Proteome of a monensin-resistant Staphylococcus aureus USA300 JE2 mutant carrying rpoB, pknB and regulator mutations compared with its susceptible parent (1 to 180 of 361)

Monensin is an ionophore feed additive that disrupts cation gradients across bacterial membranes. This mutant of S. aureus USA300 JE2 was selected on monensin. It carries mutations in the RNA polymerase gene rpoB, in the serine/threonine kinase gene pknB and in a putative transcriptional regulator. Its whole-cell proteome was compared with that of the susceptible parent grown in the same broth.

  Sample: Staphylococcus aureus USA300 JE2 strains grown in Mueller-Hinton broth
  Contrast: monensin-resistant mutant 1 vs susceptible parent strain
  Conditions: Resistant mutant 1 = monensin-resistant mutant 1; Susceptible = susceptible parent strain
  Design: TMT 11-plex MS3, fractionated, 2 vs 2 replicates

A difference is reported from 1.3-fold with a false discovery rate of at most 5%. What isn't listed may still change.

Of 1664 proteins tested, 176 were higher and 185 lower in “Resistant mutant 1” than in “Susceptible”.

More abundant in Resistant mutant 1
gene_name,protein_id,name,factor,replicates_agreeing,q
purS,Q2FZJ2,Phosphoribosylformylglycinamidine synthase subunit PurS,6×,2/2,0.0003
purC,Q2FZJ3,Phosphoribosylaminoimidazole-succinocarboxamide synthase,5.8×,2/2,5e-05
purE,Q2FZJ5,N5-carboxyaminoimidazole ribonucleotide mutase,5.6×,2/2,5e-05
purH,Q2FZI6,Bifunctional purine biosynthesis protein PurH,5.4×,2/2,5e-05
purQ,Q2FZJ1,Phosphoribosylformylglycinamidine synthase subunit PurQ,5.4×,2/2,5e-05
purK,Q2FZJ4,N5-carboxyaminoimidazole ribonucleotide synthase,5.3×,2/2,6e-05
purL,Q2FZJ0,Phosphoribosylformylglycinamidine synthase subunit PurL,5.2×,2/2,5e-05
purA,Q2G1S3,Adenylosuccinate synthetase,5.1×,2/2,6e-05
purF,Q2FZI9,Amidophosphoribosyltransferase,5×,2/2,5e-05
SAOUHSC_02645,Q2FVQ7,Uncharacterized HTH-type transcriptional regulator SAOUHSC_02645,4.4×,2/2,5e-05
purD,Q2FZI5,Phosphoribosylamine--glycine ligase,4.3×,2/2,5e-05
purN,Q2FZI7,Phosphoribosylglycinamide formyltransferase,4.1×,2/2,5e-05
purM,Q2FZI8,Phosphoribosylformylglycinamidine cyclo-ligase,4.1×,2/2,0.0001
purB,Q2G2S0,Adenylosuccinate lyase,3.5×,2/2,6e-05
fnbA,P14738,Fibronectin-binding protein A,3.2×,2/2,0.0004
folD,Q2FZJ6,Bifunctional protein FolD,2.8×,2/2,0.0001
SAOUHSC_00838,Q2FZZ6,DUF1963 domain-containing protein,2.7×,2/2,0.0001
hutH,Q2G2P7,Histidine ammonia-lyase,2.7×,2/2,0.0001
isaB,Q2FUX3,Immunodominant staphylococcal antigen B,2.4×,2/2,0.0007
guaC,Q2FYU4,GMP reductase,2.4×,2/2,0.0007
SAOUHSC_01802,Q2FXN3,Citrate synthase (unknown stereospecificity),2.2×,2/2,0.0007
sbi,Q2FVK5,Immunoglobulin-binding protein Sbi,2.2×,2/2,0.001
SAOUHSC_02839,Q2FV95,L-serine dehydratase,2.1×,2/2,0.0003
ald2,Q2FXL7,Alanine dehydrogenase 2,2.1×,2/2,0.0007
ndk,Q2FYG7,Nucleoside diphosphate kinase,2.1×,2/2,0.001
SAOUHSC_02125,Q2G1Y1,His repressor,2.1×,2/2,0.0004
SAOUHSC_01456,Q2FYI9,PepSY domain-containing protein,2×,2/2,0.001
fhs,Q2G296,Formate--tetrahydrofolate ligase,1.9×,2/2,0.0007
SAOUHSC_00035,Q2G1R7,Rhodanese domain-containing protein,1.9×,2/2,0.001
SAOUHSC_00702,Q2G0A3,PPC domain-containing protein,1.9×,2/2,0.001
SAOUHSC_00176,Q2G1E9,Maltodextrin-binding protein,1.9×,2/2,0.003
SAOUHSC_00178,Q2G1E7,"Maltose ABC transporter, permease protein",1.9×,2/2,0.005
SAOUHSC_01801,Q2FXN4,Isocitrate dehydrogenase,1.9×,2/2,0.0007
fumC,Q2FX94,Fumarate hydratase class II,1.9×,2/2,0.001
SAOUHSC_01849,Q2G292,Acetoin utilization protein AcuC,1.9×,2/2,0.001
queH,Q2FV28,Epoxyqueuosine reductase QueH,1.9×,2/2,0.003
SAOUHSC_02597,Q2FVU4,"PTS system component, putative",1.9×,2/2,0.01
SAOUHSC_01138,Q2FZA1,Uncharacterized N-acetyltransferase SAOUHSC_01138,1.9×,2/2,0.0006
SAOUHSC_01062,Q2G2C3,UPF0358 protein SAOUHSC_01062,1.8×,2/2,0.0007
SAOUHSC_00875,Q2FZW0,Pyr_redox_2 domain-containing protein,1.8×,2/2,0.0006
SAOUHSC_00437,Q2G0U0,Uncharacterized protein,1.8×,2/2,0.001
SAOUHSC_00345,Q2G116,Cytosolic protein,1.8×,2/2,0.0007
SAOUHSC_00175,Q2G1F0,"Multiple sugar-binding transport ATP-binding protein, putative",1.8×,2/2,0.008
SAOUHSC_00294,Q2G161,Na+/proline symporter,1.8×,2/2,0.003
SAOUHSC_00211,Q2G217,IU_nuc_hydro domain-containing protein,1.8×,2/2,0.001
nanA,Q2G160,N-acetylneuraminate lyase,1.8×,2/2,0.004
SAOUHSC_02401,Q2FW98,Uncharacterized protein,1.8×,2/2,0.008
SAOUHSC_02409,Q2FW91,Arginase,1.8×,2/2,0.003
rocA,Q2FV67,1-pyrroline-5-carboxylate dehydrogenase,1.7×,2/2,0.007
SAOUHSC_00637,Q2G2L2,ABC transporter domain-containing protein,1.7×,2/2,0.003
SAOUHSC_02806,Q2G206,"Gluconate permease, putative",1.7×,2/2,0.0007
drp35,Q2FUS8,Lactonase drp35,1.7×,2/2,0.0007
pflA,Q2G1D7,Pyruvate formate-lyase-activating enzyme,1.7×,2/2,0.02
SAOUHSC_00818,Q2G010,Micrococcal nuclease,1.7×,2/2,0.001
SAOUHSC_00074,Q2G1N4,"Periplasmic binding protein, putative",1.7×,2/2,0.004
SAOUHSC_01137,Q2FZA2,"Noncanonical pyrimidine nucleotidase, YjjG family",1.7×,2/2,0.0007
SAOUHSC_00897,Q2FZU3,GP-PDE domain-containing protein,1.7×,2/2,0.003
gcvPA,Q2FY34,Probable glycine dehydrogenase (decarboxylating) subunit 1,1.7×,2/2,0.0007
SAOUHSC_01601,Q2FY64,Alpha-amylase,1.7×,2/2,0.007
gcvPB,Q2FY35,Probable glycine dehydrogenase (decarboxylating) subunit 2,1.7×,2/2,0.0007
sspP,Q2G2R8,Staphopain A,1.6×,2/2,0.001
sspB,Q2FZL3,Staphopain B,1.6×,2/2,0.008
SAOUHSC_02840,Q2FV94,L-serine dehydratase,1.6×,2/2,0.001
SAOUHSC_02861,Q2FV75,Methylated-DNA--protein-cysteine methyltransferase,1.6×,2/2,0.0008
gcvT,Q2FY33,Aminomethyltransferase,1.6×,2/2,0.0008
SAOUHSC_02808,Q2G205,Gluconate kinase,1.6×,2/2,0.001
SAOUHSC_01884,Q2FXG3,Proline dehydrogenase,1.6×,2/2,0.002
SAOUHSC_01707,Q2FXX3,Divalent metal cation transporter,1.6×,2/2,0.007
SAOUHSC_01045,Q2G2A6,HTH cro/C1-type domain-containing protein,1.6×,2/2,0.005
SAOUHSC_00249,Q2G196,ABC transporter domain-containing protein,1.6×,2/2,0.002
SAOUHSC_00658,Q2G0E8,Phosphoenolpyruvate--glycerone phosphotransferase,1.6×,2/2,0.003
SAOUHSC_02370,Q2FWC9,N-acetyltransferase domain-containing protein,1.6×,2/2,0.0009
SAOUHSC_02943,Q2FV01,"Citrate transporter, putative",1.6×,2/2,0.001
SAOUHSC_00972,Q2FZM8,Uncharacterized protein,1.6×,2/2,0.002
SAOUHSC_02836,Q2FV98,N-acetyltransferase domain-containing protein,1.6×,2/2,0.004
SAOUHSC_00806,Q2G021,Uncharacterized protein,1.6×,2/2,0.003
sucD,Q2FZ36,Succinate--CoA ligase,1.6×,2/2,0.003
SAOUHSC_00532,Q2G0M8,Putative pyridoxal phosphate-dependent acyltransferase,1.5×,2/2,0.001
SAOUHSC_02426,Q2FW78,"Membrane protein, putative",1.5×,2/2,0.004
SAOUHSC_01031,Q2FZH3,"Cytochrome d ubiquinol oxidase, subunit I, putative",1.5×,2/2,0.003
sucC,Q2FZ37,Succinate--CoA ligase [ADP-forming] subunit beta,1.5×,2/2,0.002
SAOUHSC_02417,Q2FW86,Iron-sulfur cluster carrier protein,1.5×,2/2,0.001
gcvH,Q2FZZ8,Glycine cleavage system H protein,1.5×,2/2,0.007
SAOUHSC_00085,Q2G1M2,Uncharacterized protein,1.5×,2/2,0.001
SAOUHSC_00247,Q2G198,CBAH domain-containing protein,1.5×,2/2,0.005
SAOUHSC_01690,Q2FXY5,DNA_pol3_delta domain-containing protein,1.5×,2/2,0.002
SAOUHSC_00145,Q2G1H8,ACPS domain-containing protein,1.5×,2/2,0.003
SAOUHSC_02815,Q2FVB9,MFS domain-containing protein,1.5×,2/2,0.005
SAOUHSC_00253,Q2G193,Uncharacterized protein,1.5×,2/2,0.003
SAOUHSC_00192,Q2G1D3,Coagulase,1.5×,2/2,0.008

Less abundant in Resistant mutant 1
gene_name,accession,protein_name,factor,replicates_agreeing,q
SAOUHSC_00197,Q2G1C8,Glutaryl-CoA dehydrogenase,5.2×,2/2,0.0007
SAOUHSC_00961,Q2FZN9,Competence protein ComK,4.1×,2/2,0.001
SAOUHSC_00196,Q2G1C9,"6-phosphogluconate dehydrogenase, decarboxylating",4×,2/2,0.0006
SAOUHSC_00467,Q2G0S7,Pur operon repressor,3.7×,2/2,7e-05
SAOUHSC_00195,Q2G1D0,Acetoacetyl-CoA thiolase,3.2×,2/2,0.0007
metN2,Q2FZZ2,Methionine import ATP-binding protein MetN 2,3.2×,2/2,0.0003
SAOUHSC_01187,Q2FZ64,Non-specific serine/threonine protein kinase,2.9×,2/2,0.0001
hisD,Q2FUT8,Histidinol dehydrogenase,2.9×,2/2,0.0007
SAOUHSC_02812,Q2G2L6,DUF2188 domain-containing protein,2.8×,2/2,0.0007
SAOUHSC_00844,Q2FZZ0,Lipoprotein,2.6×,2/2,0.0006
trpB,Q2FYR4,Tryptophan synthase beta chain,2.5×,2/2,0.0001
clfA,Q2G015,Clumping factor A,2.4×,2/2,0.0005
SAOUHSC_00738,Q2G082,MFS domain-containing protein,2.2×,2/2,0.001
ilvC,Q2FWK4,Ketol-acid reductoisomerase (NADP(+)),2.2×,2/2,0.0007
asd,Q2FYP0,Aspartate-semialdehyde dehydrogenase,2.1×,2/2,0.001
SAOUHSC_00119,Q2G1K3,Capsular polysaccharide synthesis enzyme Cap8F,2.1×,2/2,0.0007
SAOUHSC_02731,Q2FVI0,Na_H_Exchanger domain-containing protein,2.1×,2/2,0.0003
dapA,Q9EZ12,4-hydroxy-tetrahydrodipicolinate synthase,2.1×,2/2,0.0009
SAOUHSC_03045,Q2FUQ9,Cold shock protein CspA,2.1×,2/2,0.002
trpC,Q2FYR6,Indole-3-glycerol phosphate synthase,2×,2/2,0.0004
dapH,Q2FYN7,"2,3,4,5-tetrahydropyridine-2,6-dicarboxylate N-acetyltransferase",2×,2/2,0.001
SAOUHSC_01319,Q2FYV5,Aspartokinase,2×,2/2,0.0007
SAOUHSC_00116,Q2G1K6,Tyrosine-protein phosphatase,2×,2/2,0.0007
SAOUHSC_00121,Q2G1K1,"Capsular polysaccharide synthesis enzyme O-acetyl transferase Cap5H, putative",2×,2/2,0.0007
SAOUHSC_01833,Q2FXK1,D-3-phosphoglycerate dehydrogenase,2×,2/2,0.0009
trpA,Q2FYR3,Tryptophan synthase alpha chain,1.9×,2/2,0.001
SAOUHSC_02282,Q2FWK6,Acetolactate synthase,1.9×,2/2,0.001
SAOUHSC_01321,Q2FYV3,Threonine synthase,1.9×,2/2,0.0009
SAOUHSC_01852,Q2G248,Chorismate mutase domain-containing protein,1.9×,2/2,0.0007
SAOUHSC_00123,Q2G1J9,"Capsular polysaccharide biosynthesis protein Cap5J, putative",1.9×,2/2,0.0007
lyrA,Q2FVT1,Lysostaphin resistance protein A,1.9×,2/2,0.004
SAOUHSC_01580,Q2FY84,Phi PVL ORF 30-like protein,1.9×,2/2,0.0006
thrB,Q2FYV2,Homoserine kinase,1.9×,2/2,0.002
xpt,Q2G0Y9,Xanthine phosphoribosyltransferase,1.9×,2/2,0.0007
atl,Q2FZK7,Bifunctional autolysin,1.9×,2/2,0.0007
SAOUHSC_00324,Q2G132,"Ribosomal-protein-serine acetyltransferase, putative",1.9×,2/2,0.0007
leuA,Q2FWK3,2-isopropylmalate synthase,1.9×,2/2,0.0007
ilvD,Q2FWK7,Dihydroxy-acid dehydratase,1.9×,2/2,0.003
SAOUHSC_01051,Q2G2G5,DUF4064 domain-containing protein,1.9×,2/2,0.006
SAOUHSC_00128,Q2G1J4,Cap5O protein/UDP-N-acetyl-D-mannosaminuronic acid dehydrogenase,1.9×,2/2,0.0009
SAOUHSC_02443,Q2FW64,Alkaline shock response membrane anchor protein AmaP,1.8×,2/2,0.002
SAOUHSC_00426,Q2G0V0,Lipoprotein,1.8×,2/2,0.0008
SAOUHSC_00120,Q2G1K2,UDP-N-acetylglucosamine 2-epimerase,1.8×,2/2,0.001
SAOUHSC_00013,Q2G2T4,AB hydrolase-1 domain-containing protein,1.8×,2/2,0.004
lacC,P0A0B9,Tagatose-6-phosphate kinase,1.8×,2/2,0.003
SAOUHSC_00661,Q2G0E5,Abhydrolase_3 domain-containing protein,1.8×,2/2,0.0007
SAOUHSC_00122,Q2G1K0,"Capsular polysaccharide biosynthesis protein Cap5I, putative",1.8×,2/2,0.001
asp23,Q2FW66,Alkaline shock protein 23,1.8×,2/2,0.002
hisC,Q2G087,Histidinol-phosphate aminotransferase,1.8×,2/2,0.0007
SAOUHSC_00190,Q2G1D5,GP-PDE domain-containing protein,1.8×,2/2,0.0007
SAOUHSC_01724,Q2FXV7,TPR_REGION domain-containing protein,1.7×,2/2,0.0007
SAOUHSC_02774,Q2FVE0,CMD domain-containing protein,1.7×,2/2,0.002
lacD,P0A011,"Tagatose 1,6-diphosphate aldolase",1.7×,2/2,0.003
dapB,Q9EZ11,4-hydroxy-tetrahydrodipicolinate reductase,1.7×,2/2,0.005
SAOUHSC_01326,Q2FYU8,AA_permease domain-containing protein,1.7×,2/2,0.001
hisF,Q2FUU3,Multifunctional fusion protein,1.7×,2/2,0.0008
SAOUHSC_01413,Q2G2J8,Uncharacterized protein SAOUHSC_01413,1.7×,2/2,0.0007
metN1,Q2G0V2,Methionine import ATP-binding protein MetN 1,1.7×,2/2,0.002
SAOUHSC_02751,Q2FVG3,Carboxylic ester hydrolase,1.7×,2/2,0.0007
SAOUHSC_00330,Q2G126,DUF1398 domain-containing protein,1.7×,2/2,0.005
SAOUHSC_00880,Q2FZV5,Na+/H+ antiporter family protein,1.7×,2/2,0.0007
xerD,Q2FY74,Tyrosine recombinase XerD,1.7×,2/2,0.0007
SAOUHSC_01320,Q2FYV4,Homoserine dehydrogenase,1.7×,2/2,0.002
SAOUHSC_01257,Q2FZ14,SDR family NAD(P)-dependent oxidoreductase,1.7×,2/2,0.0007
lacB,Q2G2R0,Galactose-6-phosphate isomerase subunit LacB,1.7×,2/2,0.01
SAOUHSC_00125,Q2G1J7,"Cap5L protein/glycosyltransferase, putative",1.7×,2/2,0.001
sle1,Q2G0U9,N-acetylmuramoyl-L-alanine amidase sle1,1.6×,2/2,0.02
SAOUHSC_00893,Q2FZU7,"FMN oxidoreductase, putative",1.6×,2/2,0.0008
guaB,Q2G0Y7,Inosine-5'-monophosphate dehydrogenase,1.6×,2/2,0.0008
asp3,Q2FUW5,Accessory Sec system protein Asp3,1.6×,2/2,0.003
lacA,Q2G2R4,Galactose-6-phosphate isomerase subunit LacA,1.6×,2/2,0.005
SAOUHSC_00129,Q2G1J3,UDP-N-acetylglucosamine 2-epimerase,1.6×,2/2,0.001
SAOUHSC_02725,Q2FVI5,Bcr/CflA family efflux transporter,1.6×,2/2,0.002
SAOUHSC_02243,Q2FWN9,Uncharacterized leukocidin-like protein 2,1.6×,2/2,0.01
asp1,Q2FUW3,Accessory Sec system protein Asp1,1.6×,2/2,0.007
SAOUHSC_01832,Q2FXK2,Aminotran_5 domain-containing protein,1.6×,2/2,0.001
SAOUHSC_01256,Q2FZ15,Insulinase family protein,1.6×,2/2,0.0009
SAOUHSC_01366,Q2FYR9,Anthranilate synthase component I,1.6×,2/2,0.002
aldH1,Q2FWX9,"4,4'-diaponeurosporen-aldehyde dehydrogenase",1.6×,2/2,0.001
SAOUHSC_00115,Q2G1K7,Non-specific protein-tyrosine kinase,1.6×,2/2,0.003
thyA,Q2FYK5,Thymidylate synthase,1.6×,2/2,0.001
proC,Q2FY68,Pyrroline-5-carboxylate reductase,1.6×,2/2,0.003
SAOUHSC_01768,Q2FXR7,DNA-3-methyladenine glycosylase I,1.6×,2/2,0.002
metE,Q2G122,5-methyltetrahydropteroyltriglutamate--homocysteine methyltransferase,1.5×,2/2,0.007
SAOUHSC_01255,Q2FZ16,Peptidase_M16_C domain-containing protein,1.5×,2/2,0.001
SAOUHSC_02744,Q2FVG8,"Amino acid ABC transporter, ATP-binding protein, putative",1.5×,2/2,0.008
SAOUHSC_01412,Q2G2J9,VWFA domain-containing protein,1.5×,2/2,0.001
SAOUHSC_02604,Q2FVT8,SDR family oxidoreductase,1.5×,2/2,0.002
SAOUHSC_00376,Q2G0Y5,Phage protein,1.5×,2/2,0.003
SAOUHSC_00606,Q2G0G3,HD domain-containing protein,1.5×,2/2,0.002

Nearly every enzyme of de novo purine synthesis, from PurF to PurH, rises about four- to sixfold, and the pur operon repressor PurR falls. Two folate enzymes that supply formyl groups to this pathway, FolD and formate–tetrahydrofolate ligase, also rise. Several amino acid biosynthetic enzymes, including those for tryptophan, histidine and lysine, are lower.